tyrA – Prephenate dehydrogenase, Bacillus subtilis

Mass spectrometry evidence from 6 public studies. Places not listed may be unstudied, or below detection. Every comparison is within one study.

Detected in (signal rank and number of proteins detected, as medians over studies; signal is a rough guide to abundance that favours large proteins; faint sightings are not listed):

* pellicle biofilm — no. 530 of 2500 (1 study)
* cultured cells — no. 710 of 1700 (4 studies, 500 to 1200)
* spores and germinating cells — no. 690 of 1500 (1 study)

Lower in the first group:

* pellicle biofilm of Bacillus subtilis NCIB 3610; 32 h vs 8 h of biofilm growth: 1.7× (n=3)